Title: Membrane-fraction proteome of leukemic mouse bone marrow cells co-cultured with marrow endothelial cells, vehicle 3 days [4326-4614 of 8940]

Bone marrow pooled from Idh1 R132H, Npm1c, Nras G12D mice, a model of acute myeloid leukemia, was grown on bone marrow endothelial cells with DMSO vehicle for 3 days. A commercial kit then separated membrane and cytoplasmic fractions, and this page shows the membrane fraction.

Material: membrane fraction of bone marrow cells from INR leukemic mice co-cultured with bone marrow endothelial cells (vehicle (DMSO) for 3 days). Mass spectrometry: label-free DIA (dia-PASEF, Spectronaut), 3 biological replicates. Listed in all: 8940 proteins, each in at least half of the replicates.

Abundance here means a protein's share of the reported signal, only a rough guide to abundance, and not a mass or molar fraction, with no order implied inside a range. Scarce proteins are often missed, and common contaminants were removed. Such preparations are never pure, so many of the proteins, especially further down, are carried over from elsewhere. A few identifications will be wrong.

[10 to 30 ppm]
ATP-binding cassette sub-family C member 5 (Abcc5) [Q9R1X5]: annotated in: basolateral cell membrane and Golgi; ATP-binding cassette sub-family F member 3 (Abcf3) [Q8K268]; BRISC complex subunit Abraxas 2 (Abraxas2) [Q3TCJ1]: annotated in: cytoplasm and nucleus; Angiotensin-converting enzyme (Ace) [P09470]: annotated in: cell membrane and cytoplasm; Alkaline ceramidase 3 (Acer3) [Q9D099]: annotated in: endoplasmic reticulum and Golgi; Acyl-coenzyme A thioesterase 11 (Acot11) [Q8VHQ9]: annotated in: mitochondrion and cytoplasm; Acetyl-coenzyme A synthetase, cytoplasmic (Acss2) [Q9QXG4]: annotated in: cytoplasm and cytosol; Disintegrin and metalloproteinase domain-containing protein 8 (Adam8) [Q05910]: annotated in: membrane; Cytosolic carboxypeptidase 1 (Agtpbp1) [Q641K1]: annotated in: cytoplasm and cytosol; Adenylate kinase isoenzyme 1 (Ak1) [Q9R0Y5]: annotated in: cytoplasm; A-kinase anchor protein 13 (Akap13) [E9Q394]: annotated in: cytoplasm and cytosol; Aldo-keto reductase family 1 member C13 (Akr1c13) [Q8VC28]; 1,5-anhydro-D-fructose reductase (Akr1e2) [Q9DCT1]: annotated in: cytoplasm; Delta-aminolevulinic acid dehydratase (Alad) [P10518]: annotated in: cytoplasm and cytosol; Dol-P-Man:Man(7)GlcNAc(2)-PP-Dol alpha-1,6-mannosyltransferase (Alg12) [Q8VDB2]: annotated in: endoplasmic reticulum; Polyunsaturated fatty acid 5-lipoxygenase (Alox5) [P48999]: annotated in: cytoplasm and nucleus; Angiopoietin-related protein 2 (Angptl2) [Q9R045]: annotated in: secreted; Anillin (Anln) [Q8K298]: annotated in: nucleus and cytoplasm; Amyloid beta precursor like protein 2 (Aplp2) [Q06335]: annotated in: cell membrane and nucleus; Arfaptin-2 (Arfip2) [Q8K221]: annotated in: Golgi; AT-rich interactive domain-containing protein 2 (Arid2) [E9Q7E2]: annotated in: nucleus; Armadillo repeat-containing protein 8 (Armc8) [Q9DBR3]: annotated in: nucleus and cytoplasm; Damage-control phosphatase ARMT1 (Armt1) [A6H630]; Tether containing UBX domain for GLUT4 (Aspscr1) [Q8VBT9]: annotated in: endomembrane system and endoplasmic reticulum; Activating transcription factor 7-interacting protein 1 (Atf7ip) [Q7TT18]: annotated in: nucleus; Sodium/potassium-transporting ATPase subunit beta-1 (Atp1b1) [P14094]: annotated in: cell membrane and apical cell membrane; Ataxin-3 (Atxn3) [Q9CVD2]: annotated in: nucleus and lysosome.
Pre-mRNA-splicing factor SPF27 (Bcas2) [Q9D287]: annotated in: nucleus and nucleolus; Bcl-2-like protein 1 (Bcl2l1) [Q64373]: annotated in: mitochondrion and nucleus; Beclin-1 (Becn1) [O88597]: annotated in: cytoplasm and Golgi; Protein BRICK1 (Brk1) [Q91VR8]: annotated in: cytoplasm and cytoskeleton; Complement C1q tumor necrosis factor-related protein 6 (C1qtnf6) [Q6IR41]: annotated in: secreted; Peripheral plasma membrane protein CASK (Cask) [O70589]: annotated in: nucleus and cytoplasm; C-C motif chemokine 9 (Ccl9) [P51670]: annotated in: secreted; Cerebral cavernous malformations protein 2 homolog (Ccm2) [Q8K2Y9]: annotated in: cytoplasm; Cyclin-H (Ccnh) [Q61458]: annotated in: nucleus; Cell division control protein 45 homolog (Cdc45) [Q9Z1X9]: annotated in: nucleus; Chromodomain Y-like protein (Cdyl) [Q9WTK2]: annotated in: nucleus and chromosome; Centromere protein V (Cenpv) [Q9CXS4]: annotated in: chromosome and centromere; Centrosomal protein of 170 kDa (Cep170) [Q6A065]: annotated in: cytoplasm and cytoskeleton; Inactive glycosyltransferase 25 family member 3 (Cercam) [A3KGW5]: annotated in: endoplasmic reticulum; Ceramide transfer protein (Cert1) [Q9EQG9]: annotated in: cytoplasm and Golgi; Charged multivesicular body protein 1a (Chmp1a) [Q921W0]: annotated in: cytoplasm and endosome membrane; Charged multivesicular body protein 1B1 (Chmp1b1) [Q99LU0]: annotated in: cytoplasm and cytosol; Chromosome transmission fidelity protein 18 homolog (Chtf18) [Q8BIW9]: annotated in: nucleus; Cytosolic iron-sulfur assembly component 2A (Ciao2a) [Q9DCL2]: annotated in: cytoplasm; Protein capicua homolog (Cic) [Q924A2]: annotated in: nucleus; Cold-inducible RNA-binding protein (Cirbp) [P60824]: annotated in: nucleus and nucleoplasm; Claudin domain-containing protein 1 (Cldnd1) [Q9CQX5]: annotated in: cell junction and tight junction; CCR4-NOT transcription complex subunit 7 (Cnot7) [Q60809]: annotated in: nucleus and cytoplasm; Cordon-bleu protein-like 1 (Cobll1) [Q3UMF0]; Cleavage and polyadenylation specificity factor subunit 4 (Cpsf4) [Q8BQZ5]: annotated in: nucleus; Granulocyte-macrophage colony-stimulating factor receptor subunit alpha (Csf2ra) [Q00941]: annotated in: membrane; Interleukin-3 receptor class 2 subunit beta (Csf2rb2) [P26954]: annotated in: membrane.
Cytoplasmic tRNA 2-thiolation protein 2 (Ctu2) [Q3U308]: annotated in: cytoplasm; Cullin-4A (Cul4a) [Q3TCH7]; Spliceosome-associated protein CWC15 homolog (Cwc15) [Q9JHS9]: annotated in: nucleus; DDB1- and CUL4-associated factor 1 (Dcaf1) [Q80TR8]: annotated in: cytoplasm and nucleus; DCN1-like protein 5 (Dcun1d5) [Q9CXV9]: annotated in: nucleus and cytoplasm; L-xylulose reductase (Dcxr) [Q91X52]: annotated in: membrane and apical cell membrane; Dehydrodolichyl diphosphate synthase complex subunit Dhdds (Dhdds) [Q99KU1]: annotated in: endoplasmic reticulum; Endoribonuclease Dicer (Dicer1) [Q8R418]: annotated in: cytoplasm; DIS3-like exonuclease 2 (Dis3l2) [Q8CI75]: annotated in: cytoplasm and p-body; Dynein axonemal assembly factor 5 (Dnaaf5) [B9EJR8]: annotated in: cytoplasm and cytoplasmic granule; DnaJ homolog subfamily B member 1 (Dnajb1) [Q9QYJ3]: annotated in: cytoplasm and nucleus; Zinc finger protein ubi-d4 (Dpf2) [Q61103]: annotated in: nucleus and cytoplasm; Diphthine methyl ester synthase (Dph5) [Q9CWQ0]; E3 ubiquitin-protein ligase DTX3L (Dtx3l) [Q3UIR3]: annotated in: cytoplasm and nucleus; Dual specificity protein phosphatase 3 (Dusp3) [Q9D7X3]: annotated in: nucleus and cytoplasm; Dynein light chain 2, cytoplasmic (Dynll2) [Q9D0M5]: annotated in: cytoplasm and cytoskeleton; Ectonucleotide pyrophosphatase/phosphodiesterase family member 5 (Enpp5) [Q9EQG7]: annotated in: secreted and membrane; ERI1 exoribonuclease 3 (Eri3) [Q8C460]; Transcription factor ETV6 (Etv6) [P97360]: annotated in: nucleus; Protein FAM177A1 (Fam177a1) [Q8BR63]; Protein FAM210A (Fam210a) [Q8BGY7]: annotated in: membrane and mitochondrion; Fibulin-5 (Fbln5) [Q9WVH9]: annotated in: secreted and extracellular space; Frizzled-9 (Fzd9) [Q9R216]: annotated in: cell membrane; 1,4-alpha-glucan-branching enzyme (Gbe1) [Q9D6Y9]; GH3 domain-containing protein (Ghdc) [Q99J23]: annotated in: endoplasmic reticulum and nucleus; Glomulin (Glmn) [Q8BZM1]; Glucocorticoid modulatory element-binding protein 2 (Gmeb2) [P58929]: annotated in: nucleus and cytoplasm.
Nucleolar GTP-binding protein 2 (Gnl2) [Q99LH1]: annotated in: nucleus and nucleolus; N-acetylglucosamine-1-phosphotransferase subunit gamma (Gnptg) [Q6S5C2]: annotated in: secreted and Golgi; Glycerol-3-phosphate acyltransferase 1, mitochondrial (Gpam) [Q61586]: annotated in: mitochondrion; General transcription factor 3C polypeptide 4 (Gtf3c4) [Q8BMQ2]: annotated in: nucleus; Histone H1.0 (H1-0) [P10922]: annotated in: nucleus and chromosome; Very-long-chain (3R)-3-hydroxyacyl-CoA dehydratase 2 (Hacd2) [Q9D3B1]: annotated in: endoplasmic reticulum; Hepatitis A virus cellular receptor 2 homolog (Havcr2) [Q8VIM0]: annotated in: membrane and cell junction; E3 ubiquitin-protein ligase HECTD1 (Hectd1) [Q69ZR2]; Non-histone chromosomal protein HMG-17 (Hmgn2) [P09602]: annotated in: nucleus and cytoplasm; HCLS1-binding protein 3 (Hs1bp3) [Q3TC93]; Inhibitor of nuclear factor kappa-B kinase subunit beta (Ikbkb) [O88351]: annotated in: cytoplasm and nucleus; Interleukin-4 receptor subunit alpha (Il4r) [P16382]: annotated in: cell membrane and secreted; Integrator complex subunit 7 (Ints7) [Q7TQK1]: annotated in: nucleus and chromosome; Importin-8 (Ipo8) [Q7TMY7]: annotated in: cytoplasm and nucleus; Kinesin-like protein KIF1B (Kif1b) [Q60575]: annotated in: cytoplasm and cytoskeleton; Krueppel-like factor 13 (Klf13) [Q9JJZ6]: annotated in: nucleus; Lebercilin (Lca5) [Q80ST9]: annotated in: cytoplasm and cytoskeleton; DNA ligase 3 (Lig3) [P97386]: annotated in: nucleus; Leucine-rich repeat and calponin homology domain-containing protein 1 (Lrch1) [P62046]: annotated in: cytoplasm; Alpha-mannosidase 2C1 (Man2c1) [Q91W89]: annotated in: cytoplasm; MARVEL domain-containing protein 1 (Marveld1) [Q7TQJ1]: annotated in: cell membrane and nucleus; Methyl-CpG-binding domain protein 3 (Mbd3) [Q9Z2D8]: annotated in: nucleus and chromosome; Multiple coagulation factor deficiency protein 2 homolog (Mcfd2) [Q8K5B2]: annotated in: endoplasmic reticulum and Golgi; Mediator of RNA polymerase II transcription subunit 15 (Med15) [Q924H2]: annotated in: cytoplasm and nucleus; Mediator of RNA polymerase II transcription subunit 26 (Med26) [Q7TN02]: annotated in: nucleus; Mediator of RNA polymerase II transcription subunit 27 (Med27) [Q9DB40]: annotated in: nucleus; Methionine aminopeptidase 1D, mitochondrial (Metap1d) [Q9CPW9]: annotated in: mitochondrion.
tRNA (guanine-N(7)-)-methyltransferase (Mettl1) [Q9Z120]: annotated in: nucleus; MICOS complex subunit Mic10 (Micos10) [Q7TNS2]: annotated in: mitochondrion; Ubiquitin carboxyl-terminal hydrolase MINDY-2 (Mindy2) [Q6PDI6]; Myeloid leukemia factor 2 (Mlf2) [Q99KX1]: annotated in: cytoplasm and nucleus; MOB kinase activator 3A (Mob3a) [Q8BSU7]; C-type mannose receptor 2 (Mrc2) [Q64449]: annotated in: membrane; rRNA methyltransferase 1, mitochondrial (Mrm1) [Q99J25]: annotated in: mitochondrion; Large ribosomal subunit protein bL20m (Mrpl20) [Q9CQL4]: annotated in: mitochondrion; Large ribosomal subunit protein bL34m (Mrpl34) [Q99N91]: annotated in: mitochondrion; Small ribosomal subunit protein mS23 (Mrps23) [Q8VE22]: annotated in: mitochondrion; Small ribosomal subunit protein mS26 (Mrps26) [Q80ZS3]: annotated in: mitochondrion; Small ribosomal subunit protein uS7m (Mrps7) [Q80X85]: annotated in: mitochondrion; MSL complex subunit 3 (Msl3) [Q9WVG9]: annotated in: nucleus; Peptide chain release factor 1, mitochondrial (Mtrf1) [Q8K126]: annotated in: mitochondrion; E3 ubiquitin-protein ligase MYCBP2 (Mycbp2) [Q7TPH6]: annotated in: nucleus and cell projection; Myosin light chain 1/3, skeletal muscle isoform (Myl1) [P05977]; Nuclear receptor coactivator 6 (Ncoa6) [Q9JL19]: annotated in: nucleus; Bifunctional heparan sulfate N-deacetylase/N-sulfotransferase 2 (Ndst2) [P52850]: annotated in: Golgi; Ribosome quality control complex subunit NEMF (Nemf) [Q8CCP0]: annotated in: cytoplasm and cytosol; Magnesium transporter NIPA1 (Nipa1) [Q8BHK1]: annotated in: cell membrane and early endosome; Nicotinamide/nicotinic acid mononucleotide adenylyltransferase 1 (Nmnat1) [Q9EPA7]: annotated in: nucleus and cytoplasm; Nucleolar complex protein 2 homolog (Noc2l) [Q9WV70]: annotated in: nucleus and nucleoplasm; Nucleolar complex protein 3 homolog (Noc3l) [Q8VI84]: annotated in: nucleus and nucleolus; Nucleolar complex protein 4 homolog (Noc4l) [Q8BHY2]: annotated in: nucleus and nucleolus; Neurogenic locus notch homolog protein 1 (Notch1) [Q01705]: annotated in: cell membrane and late endosome membrane; RNA-binding protein Nova-2 (Nova2) [A0A1W2P872]: annotated in: nucleus; Atrial natriuretic peptide receptor 1 (Npr1) [P18293]: annotated in: membrane.
GATOR1 complex protein NPRL2 (Nprl2) [Q9WUE4]: annotated in: lysosome; Neuronal pentraxin-1 (Nptx1) [Q62443]: annotated in: secreted and cytoplasmic vesicle; Nuclear receptor-binding protein (Nrbp1) [Q99J45]: annotated in: cytoplasm and cell cortex; Nuclear respiratory factor 1 (Nrf1) [Q9WU00]: annotated in: nucleus; Cytosolic purine 5'-nucleotidase (Nt5c2) [Q3V1L4]: annotated in: cytoplasm and cytosol; Cytosolic Fe-S cluster assembly factor NUBP2 (Nubp2) [Q9R061]: annotated in: nucleus and cytoplasm; U8 snoRNA-decapping enzyme (Nudt16) [Q6P3D0]: annotated in: nucleus and nucleolus; Diphosphoinositol polyphosphate phosphohydrolase 2 (Nudt4) [Q8R2U6]: annotated in: cytoplasm; Protein numb homolog (Numb) [Q9QZS3]: annotated in: cell membrane and endosome membrane; Calcium release-activated calcium channel protein 1 (Orai1) [Q8BWG9]: annotated in: cell membrane and basolateral cell membrane; P2X purinoceptor 7 (P2rx7) [Q9Z1M0]: annotated in: cell membrane; Polyadenylate-binding protein 2 (Pabpn1) [Q8CCS6]: annotated in: cytoplasm and nucleus; Palladin (Palld) [Q9ET54]: annotated in: cytoplasm and cytoskeleton; Protein PAT1 homolog 1 (Patl1) [Q3TC46]: annotated in: cytoplasm and p-body; Protocadherin beta-14 (Pcdhb14) [Q6PB90]: annotated in: cell membrane; mRNA (2'-O-methyladenosine-N(6)-)-methyltransferase (Pcif1) [P59114]: annotated in: nucleus; Pericentriolar material 1 protein (Pcm1) [Q9R0L6]: annotated in: cytoplasm and cytoskeleton; Phosducin-like protein (Pdcl) [Q9DBX2]: annotated in: cell projection and cilium; Platelet-derived growth factor receptor beta (Pdgfrb) [P05622]: annotated in: cell membrane and cytoplasmic vesicle; Inactive tyrosine-protein kinase PEAK1 (Peak1) [Q69Z38]: annotated in: cytoplasm and cytoskeleton; Pyroglutamyl-peptidase 1 (Pgpep1) [Q9ESW8]: annotated in: cytoplasm; Phytanoyl-CoA dioxygenase, peroxisomal (Phyh) [O35386]: annotated in: peroxisome; GPI ethanolamine phosphate transferase 3, catalytic subunit (Pigo) [Q9JJI6]: annotated in: endoplasmic reticulum; Phosphatidylinositol 4,5-bisphosphate 3-kinase catalytic subunit delta isoform (Pik3cd) [O35904]: annotated in: cytoplasm; 1-phosphatidylinositol 4,5-bisphosphate phosphodiesterase beta-3 (Plcb3) [P51432]: annotated in: cytoplasm and membrane; Pleckstrin homology domain-containing family F member 1 (Plekhf1) [Q3TB82]: annotated in: nucleus and cytoplasm; Plasminogen (Plg) [P20918]: annotated in: secreted.
Phospholipid phosphatase 5 (Plpp5) [Q3UMZ3]: annotated in: cell membrane; Polyisoprenoid diphosphate/phosphate phosphohydrolase PLPP6 (Plpp6) [Q9D4F2]: annotated in: endoplasmic reticulum and nucleus; Phospholipid transfer protein (Pltp) [P55065]: annotated in: secreted and nucleus; Phosphomannomutase 2 (Pmm2) [Q9Z2M7]: annotated in: cytoplasm; Pinin (Pnn) [O35691]: annotated in: nucleus and cell junction; Protein O-mannose kinase (Pomk) [Q3TUA9]: annotated in: endoplasmic reticulum; Protein O-mannosyl-transferase 2 (Pomt2) [Q8BGQ4]: annotated in: endoplasmic reticulum; Periplakin (Ppl) [Q9R269]: annotated in: cell junction and desmosome; Neurabin-2 (Ppp1r9b) [Q6R891]: annotated in: cytoplasm and cytoskeleton; Serine/threonine-protein phosphatase 4 regulatory subunit 1 (Ppp4r1) [Q8K2V1]; Protein kinase C alpha type (Prkca) [P20444]: annotated in: cytoplasm and cell membrane; Prominin-2 (Prom2) [Q3UUY6]: annotated in: apical cell membrane and basolateral cell membrane; Vitamin K-dependent protein S (Pros1) [Q08761]: annotated in: secreted; Myeloblastin (Prtn3) [Q61096]: annotated in: lysosome and secreted; Phosphatidylinositol 3,4,5-trisphosphate 3-phosphatase and dual-specificity protein phosphatase PTEN (Pten) [O08586]: annotated in: cytoplasm and nucleus; N-acetyltaurine hydrolase (Pter) [Q60866]: annotated in: cytoplasm and cytosol; Prostacyclin receptor (Ptgir) [P43252]: annotated in: cell membrane; Protein tyrosine phosphatase receptor type C-associated protein (Ptprcap) [Q64697]: annotated in: membrane; Receptor-type tyrosine-protein phosphatase eta (Ptprj) [Q64455]: annotated in: cell membrane and cell projection; Probable peptidyl-tRNA hydrolase (Ptrh1) [Q8BW00]; Ashwin (Q922M7): annotated in: nucleus; Bombesin receptor-activated protein C6orf89 homolog (Q99KU6): annotated in: Golgi and cytoplasm; Ras-related protein Rab-3A (Rab3a) [P63011]: annotated in: cytoplasm and cytosol; Ras-related protein Rab-6B (Rab6b) [P61294]: annotated in: Golgi and endoplasmic reticulum; Rab GTPase-activating protein 1 (Rabgap1) [A2AWA9]: annotated in: cytoplasm and cytosol; Ral GTPase-activating protein subunit beta (Ralgapb) [Q8BQZ4]; Ras association domain-containing protein 5 (Rassf5) [Q5EBH1]: annotated in: cytoplasm and cytoskeleton.
Putative ribosome-binding factor A, mitochondrial (Rbfa) [Q6P3B9]: annotated in: mitochondrion; Pre-mRNA-splicing factor RBM22 (Rbm22) [Q8BHS3]: annotated in: nucleus and cytoplasm; Receptor expression-enhancing protein 6 (Reep6) [Q9JM62]: annotated in: endoplasmic reticulum and cytoplasmic vesicle; RAB11-binding protein RELCH (Relch) [Q148V7]: annotated in: recycling endosome and Golgi; Ribosomal oxygenase 2 (Riox2) [Q8CD15]: annotated in: nucleus and nucleolus; E3 ubiquitin-protein ligase RNF13 (Rnf13) [O54965]: annotated in: endoplasmic reticulum and late endosome membrane; Large ribosomal subunit protein eL24 (Rpl24) [Q8BP67]: annotated in: cytoplasm; Large ribosomal subunit protein eL43 (Rpl37a) [P61514]: annotated in: cytoplasm; Ribonuclease P protein subunit p25-like protein (Rpp25l) [Q99JH1]: annotated in: nucleus; Ras-related protein R-Ras2 (Rras2) [P62071]: annotated in: cell membrane and Golgi; RNA transcription, translation and transport factor protein (RTRAF) [Q9CQE8]: annotated in: nucleus and cytoplasm; Retinoic acid receptor RXR-beta (Rxrb) [P28704]: annotated in: nucleus and cytoplasm; Ribosome maturation protein SBDS (Sbds) [P70122]: annotated in: cytoplasm and nucleus; Sterol regulatory element-binding protein cleavage-activating protein (Scap) [Q6GQT6]: annotated in: endoplasmic reticulum and Golgi; Protein-associating with the carboxyl-terminal domain of ezrin (Scyl3) [Q9DBQ7]: annotated in: cytoplasm and Golgi; Vesicle-trafficking protein SEC22a (Sec22a) [Q8BH47]: annotated in: endoplasmic reticulum; Selenide, water dikinase 2 (Sephs2) [P97364]; Splicing factor 3B subunit 2 (Sf3b2) [Q3UJB0]: annotated in: nucleus; Splicing factor 3B subunit 4 (Sf3b4) [Q8QZY9]: annotated in: nucleus; Leucine-rich repeat protein SHOC-2 (Shoc2) [O88520]: annotated in: cytoplasm and nucleus; Superkiller complex protein 2 (Skic2) [Q6NZR5]: annotated in: nucleus and cytoplasm; Solute carrier family 25 member 35 (Slc25a35) [Q5SWT3]: annotated in: mitochondrion; Sodium/nucleoside cotransporter 1 (Slc28a1) [E9PXX9]: annotated in: cell membrane and apical cell membrane; Proton-coupled zinc antiporter SLC30A1 (Slc30a1) [Q60738]: annotated in: cell membrane and basolateral cell membrane; Proton-coupled amino acid transporter 1 (Slc36a1) [Q8K4D3]: annotated in: cell membrane and apical cell membrane; Solute carrier family 41 member 3 (Slc41a3) [Q921R8]: annotated in: mitochondrion; Schlafen family member 5 (Slfn5) [Q8CBA2].
Gamma-synuclein (Sncg) [Q9Z0F7]: annotated in: cytoplasm and perinuclear region; U4/U6.U5 small nuclear ribonucleoprotein 27 kDa protein (Snrnp27) [Q8K194]: annotated in: nucleus; U1 small nuclear ribonucleoprotein C (Snrpc) [Q62241]: annotated in: nucleus; Sorting nexin-14 (Snx14) [Q8BHY8]: annotated in: lysosome and late endosome membrane; Sphingosine kinase 2 (Sphk2) [Q9JIA7]: annotated in: lysosome and cytoplasm; Kunitz-type protease inhibitor 2 (Spint2) [Q9WU03]: annotated in: cell membrane and cytoplasm; Polyprenal reductase (Srd5a3) [Q9WUP4]: annotated in: endoplasmic reticulum; Splicing regulatory glutamine/lysine-rich protein 1 (Srek1) [Q8BZX4]: annotated in: nucleus; Signal recognition particle 14 kDa protein (Srp14) [P16254]: annotated in: cytoplasm; CMP-N-acetylneuraminate-poly-alpha-2,8-sialyltransferase (St8sia4) [Q64692]: annotated in: Golgi and secreted; STAM-binding protein (Stambp) [Q9CQ26]: annotated in: nucleus and membrane; StAR-related lipid transfer protein 3 (Stard3) [Q61542]: annotated in: late endosome membrane; Signal transducer and activator of transcription 2 (Stat2) [Q9WVL2]: annotated in: cytoplasm and nucleus; Double-stranded RNA-binding protein Staufen homolog 1 (Stau1) [Q9Z108]: annotated in: cytoplasm and rough endoplasmic reticulum; Serine/threonine-protein kinase 11-interacting protein (Stk11ip) [Q3TAA7]: annotated in: cytoplasm; SURP and G-patch domain-containing protein 1 (Sugp1) [Q8CH02]: annotated in: nucleus; Supervillin (Svil) [Q8K4L3]: annotated in: cell membrane and cytoplasm; Synaptogyrin-1 (Syngr1) [O55100]: annotated in: cytoplasmic vesicle and secretory vesicle; TGF-beta-activated kinase 1 and MAP3K7-binding protein 1 (Tab1) [Q8CF89]: annotated in: cytoplasm and cytosol; TAF5-like RNA polymerase II p300/CBP-associated factor-associated factor 65 kDa subunit 5L (Taf5l) [Q91WQ5]: annotated in: nucleus; Serine/threonine-protein kinase TAO3 (Taok3) [Q8BYC6]: annotated in: cytoplasm and cell membrane; tRNA (guanosine(18)-2'-O)-methyltransferase TARBP1 (Tarbp1) [E9Q368]; TBC1 domain family member 13 (Tbc1d13) [Q8R3D1]: annotated in: membrane and cytoplasm; TBC1 domain family member 22A (Tbc1d22a) [Q8R5A6]; TBC1 domain family member 23 (Tbc1d23) [Q8K0F1]: annotated in: Golgi and cytoplasmic vesicle; TBC1 domain family member 9 (Tbc1d9) [Q3UYK3]; Tubulin-specific chaperone C (Tbcc) [Q8VCN9]: annotated in: cytoplasm.
Tubulin-specific chaperone E (Tbce) [Q8CIV8]: annotated in: cytoplasm and cytoskeleton; Ribosome quality control complex subunit TCF25 (Tcf25) [Q8R3L2]: annotated in: nucleus and cytoplasm; Tyrosyl-DNA phosphodiesterase 2 (Tdp2) [Q9JJX7]: annotated in: nucleus and pml body; Methylcytosine dioxygenase TET3 (Tet3) [Q8BG87]: annotated in: nucleus and chromosome; TGF-beta receptor type-1 (Tgfbr1) [Q64729]: annotated in: cell membrane and cell junction; Protein THEMIS2 (Themis2) [Q91YX0]: annotated in: nucleus and cytoplasm; tRNA (guanine(6)-N(2))-methyltransferase THUMP3 (Thumpd3) [P97770]: annotated in: cytoplasm; Fructose-2,6-bisphosphatase TIGAR (Tigar) [Q8BZA9]: annotated in: cytoplasm and nucleus; Thymidine kinase, cytosolic (Tk1) [P04184]: annotated in: cytoplasm; Thymidine kinase 2, mitochondrial (Tk2) [Q9R088]: annotated in: mitochondrion; Toll-like receptor 13 (Tlr13) [Q6R5N8]: annotated in: endosome membrane; Transmembrane protein 161B (Tmem161b) [Q8C2L6]: annotated in: cell membrane; Transmembrane protein 164 (Tmem164) [Q6PHN7]: annotated in: membrane; Transmembrane protein 229B (TMEM229B) [Q8BFQ2]: annotated in: membrane; Transmembrane protein 230 (Tmem230) [Q8CIB6]: annotated in: membrane and cytoplasmic vesicle; Transmembrane protein 94 (Tmem94) [Q7TSH8]: annotated in: endoplasmic reticulum; Mitochondrial import receptor subunit TOM5 homolog (Tomm5) [B1AXP6]: annotated in: mitochondrion; Tripartite motif-containing protein 16 (Trim16) [Q99PP9]: annotated in: cytoplasm; E3 ubiquitin-protein ligase TRIM47 (Trim47) [Q8C0E3]: annotated in: cytoplasm and nucleus; tRNA dimethylallyltransferase (Trit1) [Q80UN9]: annotated in: mitochondrion and cytoplasm; Tetraspanin-15 (Tspan15) [F7BWT7]: annotated in: cell membrane and late endosome membrane; Tetratricopeptide repeat protein 17 (Ttc17) [E9PVB5]: annotated in: cytoplasm and cell membrane; Thioredoxin-like protein 4A (Txnl4a) [P83877]: annotated in: nucleus; Ubiquitin-like modifier-activating enzyme 7 (Uba7) [Q9DBK7]: annotated in: cytoplasm and nucleus; UbiA prenyltransferase domain-containing protein 1 (Ubiad1) [Q9DC60]: annotated in: endoplasmic reticulum and Golgi; Ubiquilin-1 (Ubqln1) [Q8R317]: annotated in: nucleus and cytoplasm; Ubiquilin-2 (Ubqln2) [Q9QZM0]: annotated in: cytoplasm and nucleus.
Ubiquitin carboxyl-terminal hydrolase isozyme L3 (Uchl3) [Q9JKB1]: annotated in: cytoplasm; Uridine-cytidine kinase 2 (Uck2) [Q99PM9]; Uracil phosphoribosyltransferase homolog (Uprt) [B1AVZ0]: annotated in: cytoplasm and nucleus; Nucleolar pre-ribosomal-associated protein 1 (Urb1) [Q571H0]: annotated in: nucleus and nucleolus; Ubiquitin carboxyl-terminal hydrolase 8 (Usp8) [Q80U87]: annotated in: cytoplasm and nucleus; Vezatin (Vezt) [Q3ZK22]: annotated in: cell membrane and cell projection; V-type immunoglobulin domain-containing suppressor of T-cell activation (Vsir) [Q9D659]: annotated in: cell membrane; WD repeat-containing protein 37 (Wdr37) [Q8CBE3]: annotated in: cytoplasm and nucleus; WD repeat-containing protein 7 (Wdr7) [Q920I9]; WD repeat-containing protein 74 (Wdr74) [Q8VCG3]: annotated in: nucleus and nucleolus; ATPase WRNIP1 (Wrnip1) [Q91XU0]: annotated in: nucleus and cytoplasm; NEDD4-like E3 ubiquitin-protein ligase WWP2 (Wwp2) [Q9DBH0]: annotated in: nucleus; 5'-3' exoribonuclease 1 (Xrn1) [P97789]: annotated in: cytoplasm; Protein YIPF1 (Yipf1) [Q91VU1]: annotated in: Golgi and late endosome membrane; Zinc finger CCCH domain-containing protein 14 (Zc3h14) [Q8BJ05]: annotated in: nucleus; Zinc finger CCCH domain-containing protein 15 (Zc3h15) [Q3TIV5]: annotated in: cytoplasm and nucleus; Zinc finger CCHC domain-containing protein 8 (Zcchc8) [Q9CYA6]: annotated in: nucleus and nucleoplasm; Zinc finger E-box-binding homeobox 2 (Zeb2) [Q9R0G7]: annotated in: nucleus and chromosome; Protein zyg-11 homolog B (Zyg11b) [Q3UFS0].